## xre (HTH-type transcriptional regulator Xre), Bacillus subtilis

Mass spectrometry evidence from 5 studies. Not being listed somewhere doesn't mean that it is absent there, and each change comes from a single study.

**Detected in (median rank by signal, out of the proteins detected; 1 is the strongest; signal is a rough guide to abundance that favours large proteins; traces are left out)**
• cultured cells — rank 1000 of 1800 (3 studies, 890 to 1200)
• spores and germinating cells — rank 1000 of 1500 (1 study)
• pellicle biofilm — rank 1700 of 2500 (1 study)

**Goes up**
• 3% ethanol (60 min) vs untreated, in stressosome deletion strain — Bacillus subtilis PY79 cells with clean deletion of rsbRA-rsbS and all other stressosome components — 1.9x (n=3)
• 3% ethanol (60 min) vs untreated, in rsbRA/rsbS stop-codon strain — Bacillus subtilis PY79 cells with stop codons in rsbRA and rsbS and deletion of other stressosome components — 2.1x (n=3)
• 60 min at 54 °C vs before heat shock, wild type — Bacillus subtilis cultures grown in LB medium at 37 °C — 2.9x (n=3)
• 60 min at 54 °C vs before heat shock, ymcA deletion — Bacillus subtilis cultures grown in LB medium at 37 °C — 2.2x (n=3)
• transition phase vs late exponential phase, ymcA deletion — Bacillus subtilis 168 cells grown in LB — 1.6x (n=4)

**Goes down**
• ymcA deletion vs wild type, late exponential phase — Bacillus subtilis 168 cells grown in LB — 1.7x (n=4)